**Putative zinc-type alcohol dehydrogenase (BT_4512), Bacteroides thetaiotaomicron**

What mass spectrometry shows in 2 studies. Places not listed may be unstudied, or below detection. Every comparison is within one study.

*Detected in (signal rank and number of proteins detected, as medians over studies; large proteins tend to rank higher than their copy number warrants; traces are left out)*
- cultured cells: #1100 of 2100 (2 studies, 820 to 1300)
- cultured cells (Bacteroides thetaiotaomicron with Agathobacter rectalis): #1100 of 2000 (1 study)

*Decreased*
- whole cells of Bacteroides thetaiotaomicron VPI-5482 | BT1221 (G6PDH) deletion vs wild type | quantified only in wild type (n=6)